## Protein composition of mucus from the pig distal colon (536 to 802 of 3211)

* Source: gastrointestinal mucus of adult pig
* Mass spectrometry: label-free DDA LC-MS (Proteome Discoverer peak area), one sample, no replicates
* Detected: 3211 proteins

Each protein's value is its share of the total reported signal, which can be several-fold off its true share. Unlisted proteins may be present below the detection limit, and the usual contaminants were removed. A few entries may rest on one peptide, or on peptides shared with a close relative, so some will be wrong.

| Rank | Gene name | Description | Share (%) |
| --- | --- | --- | --- |
| 536 | IQGAP2 | IQ motif containing GTPase activating protein 2 | 0.027 |
| 537 | HMGB1 | High mobility group protein B1 | 0.027 |
| 538 | A0A5G2QCF0 | Trans-Golgi network integral membrane protein 2 | 0.027 |
| 539 | TES | Testin | 0.027 |
| 540 | SLC9A3R1 | Na(+)/H(+) exchange regulatory cofactor NHE-RF | 0.027 |
| 541 | GLTP | Glycolipid transfer protein | 0.027 |
| 542 | ENO2 | Enolase 2 | 0.027 |
| 543 | BLVRB | Biliverdin reductase B | 0.027 |
| 544 | SLC44A4 | Choline transporter-like protein 4 | 0.027 |
| 545 | A0A287A3T6 | Ig-like domain-containing protein | 0.026 |
| 546 | NDUFA10 | NADH dehydrogenase [ubiquinone] 1 alpha subcomplex subunit 10, mitochondrial | 0.026 |
| 547 | CCT6A | Uncharacterized protein | 0.026 |
| 548 | CLDN7 | Claudin 7 | 0.026 |
| 549 | NDUFB9 | NADH:ubiquinone oxidoreductase subunit B9 | 0.026 |
| 550 | STIP1 | Stress induced phosphoprotein 1 | 0.026 |
| 551 | SLA-DRA1 | MHC class II antigen | 0.026 |
| 552 | A0A5G2QLM3 | Uncharacterized protein | 0.026 |
| 553 | MATR3 | Uncharacterized protein | 0.026 |
| 554 | AHCYL2 | Adenosylhomocysteinase like 2 | 0.026 |
| 555 | GOT2 | Aspartate aminotransferase | 0.026 |
| 556 | CCT3 | T-complex protein 1 subunit gamma | 0.026 |
| 557 | PDXDC1 | Pyridoxal dependent decarboxylase domain containing 1 | 0.026 |
| 558 | ACAT2 | Acetyl-CoA acetyltransferase 2 | 0.026 |
| 559 | CCT4 | T-complex protein 1 subunit delta | 0.025 |
| 560 | HNRNPH2 | Heterogeneous nuclear ribonucleoprotein H2 | 0.025 |
| 561 | ST6GALNAC6 | Uncharacterized protein | 0.025 |
| 562 | MYO1D | Myosin ID | 0.025 |
| 563 | DMBT1 | Scavenger receptor cysteine-rich domain-containing protein DMBT1 | 0.025 |
| 564 | COPB1 | Coatomer subunit beta | 0.025 |
| 565 | NDUFB10 | NADH:ubiquinone oxidoreductase subunit B10 | 0.025 |
| 566 | PPP2CA | Serine/threonine-protein phosphatase 2A catalytic subunit alpha isoform | 0.025 |
| 567 | TXNDC5 | Thioredoxin domain containing 5 | 0.025 |
| 568 | HSD17B12 | Hydroxysteroid 17-beta dehydrogenase 12 | 0.025 |
| 569 | RPL8 | Uncharacterized protein | 0.025 |
| 570 | LTA4H | Leukotriene A(4) hydrolase | 0.025 |
| 571 | AKR7A2 | Uncharacterized protein | 0.025 |
| 572 | P15981 | SLA class II histocompatibility antigen, DQ haplotype D alpha chain | 0.025 |
| 573 | PSMB1 | Proteasome subunit beta | 0.025 |
| 574 | GALNT3 | Polypeptide N-acetylgalactosaminyltransferase | 0.025 |
| 575 | ST13 | ST13 Hsp70 interacting protein | 0.025 |
| 576 | RPL3 | 60S ribosomal protein L3 | 0.024 |
| 577 | SSR4 | Signal sequence receptor subunit 4 | 0.024 |
| 578 | RBMX | RNA binding motif protein X-linked | 0.024 |
| 579 | LMAN2 | Lectin, mannose binding 2 | 0.024 |
| 580 | LOC100624590 | RNA helicase | 0.024 |
| 581 | GNB4 | G protein subunit beta 4 | 0.024 |
| 582 | ERAP1 | Aminopeptidase | 0.024 |
| 583 | DNM2 | Dynamin 2 | 0.024 |
| 584 | RARS | Uncharacterized protein | 0.024 |
| 585 | CP | Ceruloplasmin | 0.024 |
| 586 | RPL14 | Large ribosomal subunit protein eL14 | 0.024 |
| 587 | SEC22B | SEC22 homolog B, vesicle trafficking protein (gene/pseudogene) | 0.024 |
| 588 | CAPN1 | Calpain-1 catalytic subunit | 0.024 |
| 589 | FLNA | Filamin A | 0.024 |
| 590 | RPS15A | Ribosomal protein S15a | 0.024 |
| 591 | ATP4A | Potassium-transporting ATPase alpha chain 1 | 0.024 |
| 592 | CHCHD6 | MICOS complex subunit | 0.024 |
| 593 | CTNNB1 | Catenin beta 1 | 0.023 |
| 594 | SEC13 | SEC13 homolog, nuclear pore and COPII coat complex component | 0.023 |
| 595 | S100A14 | Protein S100-A14 isoform X1 | 0.023 |
| 596 | EEF1B | Elongation factor 1-beta | 0.023 |
| 597 | RPL35A | Uncharacterized protein | 0.023 |
| 598 | ANKRD22 | Ankyrin repeat domain 22 | 0.023 |
| 599 | DDX17 | DEAD-box helicase 17 | 0.023 |
| 600 | HNRNPH3 | Heterogeneous nuclear ribonucleoprotein H3 | 0.023 |
| 601 | OGDHL | Oxoglutarate dehydrogenase like | 0.023 |
| 602 | ENO3 | Beta-enolase | 0.023 |
| 603 | RPS12 | Small ribosomal subunit protein eS12 | 0.023 |
| 604 | IVD | Uncharacterized protein | 0.023 |
| 605 | MYO18A | Unconventional myosin-XVIIIa | 0.023 |
| 606 | NDUFB6 | NADH dehydrogenase [ubiquinone] 1 beta subcomplex subunit 6 | 0.023 |
| 607 | SLC16A1 | Monocarboxylate transporter 1 | 0.023 |
| 608 | CISD1 | Uncharacterized protein | 0.023 |
| 609 | KTN1 | Kinectin 1 | 0.023 |
| 610 | PSMC3 | Proteasome 26S subunit, ATPase 3 | 0.022 |
| 611 | EIF3A | Eukaryotic translation initiation factor 3 subunit A | 0.022 |
| 612 | HNRNPL | Heterogeneous nuclear ribonucleoprotein L | 0.022 |
| 613 | NDUFA9 | NADH:ubiquinone oxidoreductase subunit A9 | 0.022 |
| 614 | GLRX3 | Glutaredoxin 3 | 0.022 |
| 615 | LRPPRC | Leucine rich pentatricopeptide repeat containing | 0.022 |
| 616 | RPL37A | Uncharacterized protein | 0.022 |
| 617 | PEPD | Peptidase D | 0.022 |
| 618 | RACK1 | Small ribosomal subunit protein RACK1 | 0.022 |
| 619 | CDHR2 | Cadherin related family member 2 | 0.022 |
| 620 | FCN2 | Ficolin-2 | 0.022 |
| 621 | RAC1 | Rac family small GTPase 1 | 0.022 |
| 622 | HSPA4 | Heat shock protein family A (Hsp70) member 4 | 0.022 |
| 623 | GLUD1 | Glutamate dehydrogenase 1, mitochondrial | 0.022 |
| 624 | FUCA1 | Alpha-L-fucosidase | 0.022 |
| 625 | NASP | Nuclear autoantigenic sperm protein | 0.022 |
| 626 | ATP2A3 | Sarcoplasmic/endoplasmic reticulum calcium ATPase 3 | 0.022 |
| 627 | GALE | UDP-glucose 4-epimerase | 0.022 |
| 628 | HSD17B10 | Hydroxysteroid 17-beta dehydrogenase 10 | 0.022 |
| 629 | SAR1B | Small COPII coat GTPase SAR1B | 0.022 |
| 630 | GMDS | GDP-mannose 4,6-dehydratase | 0.021 |
| 631 | USO1 | USO1 vesicle transport factor | 0.021 |
| 632 | HNRNPA0 | Heterogeneous nuclear ribonucleoprotein A0 | 0.021 |
| 633 | SEPTIN2 | Septin 2 | 0.021 |
| 634 | FUBP3 | Far upstream element binding protein 3 | 0.021 |
| 635 | DYNC1I2 | WD_REPEATS_REGION domain-containing protein | 0.021 |
| 636 | MTHFD1 | Methylenetetrahydrofolate dehydrogenase, cyclohydrolase and formyltetrahydrofolate synthetase 1 | 0.021 |
| 637 | RUVBL1 | RuvB-like helicase | 0.021 |
| 638 | FAM3C | Family with sequence similarity 3 member C | 0.021 |
| 639 | TOMM40 | Translocase of outer mitochondrial membrane 40 | 0.021 |
| 640 | PYGM | Glycogen phosphorylase, muscle associated | 0.021 |
| 641 | ARHGAP1 | Rho GTPase activating protein 1 | 0.021 |
| 642 | S100A2 | Protein S100 | 0.021 |
| 643 | ILF2 | Interleukin enhancer-binding factor 2 | 0.021 |
| 644 | PSMB3 | Uncharacterized protein | 0.021 |
| 645 | VPS35 | Vacuolar protein sorting-associated protein 35 | 0.021 |
| 646 | HMGN1 | Uncharacterized protein | 0.021 |
| 647 | ETFB | Electron transfer flavoprotein subunit beta | 0.021 |
| 648 | PYGB | Glycogen phosphorylase B | 0.021 |
| 649 | STOML2 | Stomatin like 2 | 0.021 |
| 650 | NDUFV1 | NADH dehydrogenase [ubiquinone] flavoprotein 1, mitochondrial | 0.021 |
| 651 | MAN2A1 | Alpha-mannosidase | 0.021 |
| 652 | CAPZA2 | F-actin-capping protein subunit alpha-2 | 0.021 |
| 653 | MT-CO1 | Cytochrome c oxidase subunit 1 | 0.021 |
| 654 | ACAT1 | Acetyl-CoA acetyltransferase 1 | 0.02 |
| 655 | ANXA11 | Annexin | 0.02 |
| 656 | YBX1 | Y-box binding protein 1 | 0.02 |
| 657 | VARS | GST C-terminal domain-containing protein | 0.02 |
| 658 | SNRPE | Small nuclear ribonucleoprotein E | 0.02 |
| 659 | B3GNT3 | Hexosyltransferase | 0.02 |
| 660 | PSMD11 | Proteasome 26S subunit, non-ATPase 11 | 0.02 |
| 661 | ALDOC | Aldolase, fructose-bisphosphate C | 0.02 |
| 662 | WARS | Tryptophan--tRNA ligase, cytoplasmic | 0.02 |
| 663 | TARS | Threonyl-tRNA synthetase | 0.02 |
| 664 | RBM47 | RNA binding motif protein 47 | 0.02 |
| 665 | NDUFS5 | Uncharacterized protein | 0.02 |
| 666 | CAST | Calpastatin | 0.02 |
| 667 | RNPEP | Aminopeptidase B isoform a | 0.02 |
| 668 | Gne | Bifunctional UDP-N-acetylglucosamine 2-epimerase/N-acetylmannosamine kinase isoform X1 | 0.02 |
| 669 | HSD17B11 | Hydroxysteroid 17-beta dehydrogenase 11 | 0.02 |
| 670 | PTPN6 | Protein tyrosine phosphatase non-receptor type 6 | 0.02 |
| 671 | A0A287AP95 | Ig-like domain-containing protein | 0.02 |
| 672 | CFB | Complement factor B | 0.02 |
| 673 | PAK2 | Non-specific serine/threonine protein kinase | 0.02 |
| 674 | CNIH4 | Cornichon family AMPA receptor auxiliary protein 4 | 0.02 |
| 675 | FSCN1 | Fascin | 0.02 |
| 676 | ALDH18A1 | Delta-1-pyrroline-5-carboxylate synthase | 0.019 |
| 677 | S100A10 | Protein S100-A10 | 0.019 |
| 678 | AARS | Alanyl-tRNA synthetase | 0.019 |
| 679 | LOC110260088 | Eukaryotic translation initiation factor 3 subunit C | 0.019 |
| 680 | PGM2 | Phosphoglucomutase 2 | 0.019 |
| 681 | NIBAN2 | Niban apoptosis regulator 2 | 0.019 |
| 682 | LMAN1 | Lectin, mannose binding 1 | 0.019 |
| 683 | DSC2 | Desmocollin 2 | 0.019 |
| 684 | ACAA2 | 3-ketoacyl-CoA thiolase, mitochondrial | 0.019 |
| 685 | A0A287ATT2 | Ig-like domain-containing protein | 0.019 |
| 686 | PDCD6IP | BRO1 domain-containing protein | 0.019 |
| 687 | GM2A | GM2 ganglioside activator | 0.019 |
| 688 | CCT5 | Chaperonin containing TCP1 subunit 5 | 0.019 |
| 689 | PGM3 | Phosphoacetylglucosamine mutase | 0.019 |
| 690 | LOC100523213 | Ig-like domain-containing protein | 0.019 |
| 691 | RAD23A | RAD23 homolog A, nucleotide excision repair protein | 0.019 |
| 692 | CAB39 | Calcium-binding protein 39 | 0.019 |
| 693 | FUS | FUS RNA binding protein | 0.019 |
| 694 | USP5 | Ubiquitin specific peptidase 5 | 0.019 |
| 695 | PAK1 | P21 (RAC1) activated kinase 1 | 0.019 |
| 696 | NDUFC2 | NADH dehydrogenase ubiquinone 1 subunit C2 | 0.019 |
| 697 | NME3 | Nucleoside diphosphate kinase | 0.019 |
| 698 | TLN2 | Talin 2 | 0.019 |
| 699 | ND1 | NADH-ubiquinone oxidoreductase chain 1 | 0.019 |
| 700 | SSR2 | Signal sequence receptor subunit 2 | 0.018 |
| 701 | PDXK | Pyridoxal kinase | 0.018 |
| 702 | CRYL1 | Lambda-crystallin homolog | 0.018 |
| 703 | NDUFB4 | NADH:ubiquinone oxidoreductase subunit B4 | 0.018 |
| 704 | FIS1 | Mitochondrial fission 1 protein | 0.018 |
| 705 | VDAC2 | Non-selective voltage-gated ion channel VDAC2 | 0.018 |
| 706 | DDX5 | DEAD-box helicase 5 | 0.018 |
| 707 | ITGA2 | Integrin subunit alpha 2 | 0.018 |
| 708 | CPNE8 | Copine-8 | 0.018 |
| 709 | FLNC | Filamin C | 0.018 |
| 710 | AKR1B1 | Aldo-keto reductase family 1 member B1 | 0.018 |
| 711 | REEP5 | Receptor expression-enhancing protein | 0.018 |
| 712 | IDH3A | Isocitrate dehydrogenase | 0.018 |
| 713 | NDUFS8 | NADH:ubiquinone oxidoreductase core subunit S8 | 0.018 |
| 714 | CD82 | CD82 molecule | 0.018 |
| 715 | MICU2 | Mitochondrial calcium uptake 2 | 0.018 |
| 716 | OLFM4 | Olfactomedin 4 | 0.018 |
| 717 | EEF1E1 | Uncharacterized protein | 0.018 |
| 718 | PDCD4 | Programmed cell death 4 | 0.018 |
| 719 | DPP3 | Dipeptidyl peptidase 3 | 0.018 |
| 720 | COX6B | Cytochrome c oxidase subunit 6B1 | 0.018 |
| 721 | CHCHD2 | Coiled-coil-helix-coiled-coil-helix domain-containing protein 2 | 0.018 |
| 722 | LGALS1 | Galectin | 0.018 |
| 723 | HMGCL | 3-hydroxy-3-methylglutaryl-CoA lyase | 0.017 |
| 724 | FABP3 | Fatty acid-binding protein, heart | 0.017 |
| 725 | TOMM22 | Uncharacterized protein | 0.017 |
| 726 | CAPNS1 | Calpain small subunit 1 | 0.017 |
| 727 | CTSS | Cathepsin S | 0.017 |
| 728 | G3BP1 | G3BP stress granule assembly factor 1 | 0.017 |
| 729 | SELENOF | Selenoprotein F | 0.017 |
| 730 | OLA1 | Obg like ATPase 1 | 0.017 |
| 731 | A0A287A7S8 | Ig-like domain-containing protein | 0.017 |
| 732 | FKBP2 | Uncharacterized protein | 0.017 |
| 733 | CTNND1 | Catenin delta 1 | 0.017 |
| 734 | NDUFV3 | Uncharacterized protein | 0.017 |
| 735 | ANXA7 | Annexin | 0.017 |
| 736 | HNRNPD | Heterogeneous nuclear ribonucleoprotein D | 0.017 |
| 737 | MOB1A | MOB kinase activator 1A | 0.017 |
| 738 | ADH5 | Uncharacterized protein | 0.017 |
| 739 | CORO1A | Coronin-1A | 0.017 |
| 740 | DLD | Dihydrolipoyl dehydrogenase, mitochondrial | 0.017 |
| 741 | GMPR2 | GMP reductase | 0.017 |
| 742 | PDHB | Uncharacterized protein | 0.017 |
| 743 | VBP1 | Prefoldin subunit 3 | 0.017 |
| 744 | SEC23B | Protein transport protein SEC23 | 0.016 |
| 745 | CSNK2A1 | Uncharacterized protein | 0.016 |
| 746 | RPS20 | 40S ribosomal protein S20 | 0.016 |
| 747 | LOC100624650 | Large ribosomal subunit protein uL6 | 0.016 |
| 748 | MYBBP1A | MYB binding protein 1a | 0.016 |
| 749 | RPL17-C18orf32 | RPL17-C18orf32 readthrough | 0.016 |
| 750 | KARS | Lysine--tRNA ligase | 0.016 |
| 751 | CAPZB | F-actin-capping protein subunit beta | 0.016 |
| 752 | RAB5C | Uncharacterized protein | 0.016 |
| 753 | FUBP1 | Far upstream element binding protein 1 | 0.016 |
| 754 | ATP2A1 | Calcium-transporting ATPase | 0.016 |
| 755 | COQ9 | Coenzyme Q9 | 0.016 |
| 756 | TPD52 | Tumor protein D52 isoform 5 | 0.016 |
| 757 | SEC23A | Protein transport protein SEC23 | 0.016 |
| 758 | HRG | Uncharacterized protein | 0.016 |
| 759 | RSU1 | Ras suppressor protein 1 | 0.016 |
| 760 | CBR3 | Carbonyl reductase NADPH 3 | 0.016 |
| 761 | PDLIM1 | Uncharacterized protein | 0.016 |
| 762 | MYO15B | Uncharacterized protein | 0.016 |
| 763 | SORD | Sorbitol dehydrogenase | 0.016 |
| 764 | GALM | Galactose mutarotase | 0.016 |
| 765 | SND1 | Staphylococcal nuclease and tudor domain containing 1 | 0.016 |
| 766 | STIM1 | Stromal interaction molecule 1 | 0.016 |
| 767 | PSMD3 | Proteasome 26S subunit, non-ATPase 3 | 0.016 |
| 768 | PSMC5 | 26S proteasome regulatory subunit 8 | 0.016 |
| 769 | CYCS | Cytochrome c | 0.016 |
| 770 | HSD17B4 | Hydroxysteroid 17-beta dehydrogenase 4 | 0.016 |
| 771 | SLC25A1 | Solute carrier family 25 member 1 | 0.016 |
| 772 | PAFAH1B2 | Platelet activating factor acetylhydrolase 1b catalytic subunit 2 | 0.015 |
| 773 | PPP2R1B | Serine/threonine-protein phosphatase 2A 65 kDa regulatory subunit A beta isoform | 0.015 |
| 774 | A0A5G2QDY6 | Uncharacterized protein | 0.015 |
| 775 | MYO5B | Uncharacterized protein | 0.015 |
| 776 | SNRNP70 | Small nuclear ribonucleoprotein U1 subunit 70 | 0.015 |
| 777 | MTAP | S-methyl-5'-thioadenosine phosphorylase | 0.015 |
| 778 | CASC4 | Cancer susceptibility 4 | 0.015 |
| 779 | GALNT4 | Uncharacterized protein | 0.015 |
| 780 | TAX1BP3 | Tax1-binding protein 3 | 0.015 |
| 781 | DSP | Desmoplakin | 0.015 |
| 782 | RAB2A | RAB2A, member RAS oncogene family | 0.015 |
| 783 | HCLS1 | Hematopoietic cell-specific Lyn substrate 1 | 0.015 |
| 784 | CAT | Catalase | 0.015 |
| 785 | NUDC | CS domain-containing protein | 0.015 |
| 786 | AP2B1 | AP-2 complex subunit beta isoform b | 0.015 |
| 787 | LOC100624891 | UDP-glucuronosyltransferase | 0.015 |
| 788 | EIF5A | Uncharacterized protein | 0.015 |
| 789 | SEPTIN7 | Septin 7 | 0.015 |
| 790 | PRRC1 | Proline rich coiled-coil 1 | 0.015 |
| 791 | ESD | S-formylglutathione hydrolase | 0.015 |
| 792 | PSMA2 | Proteasome subunit alpha type | 0.015 |
| 793 | PNLIP | Pancreatic triacylglycerol lipase | 0.015 |
| 794 | PSMC1 | 26S protease regulatory subunit 4 | 0.015 |
| 795 | ERLIN2 | ER lipid raft associated 2 | 0.015 |
| 796 | LOC102160938 | Histone domain-containing protein | 0.015 |
| 797 | CKMT2 | Creatine kinase, mitochondrial 2 | 0.015 |
| 798 | CHGA | Chromogranin-A | 0.015 |
| 799 | ALDH7A1 | Aldehyde dehydrogenase 7 family member A1 | 0.015 |
| 800 | CHMP2A | Charged multivesicular body protein 2A | 0.015 |
| 801 | CALU | Calumenin | 0.015 |
| 802 | SNRPD1 | Small nuclear ribonucleoprotein Sm D1 | 0.014 |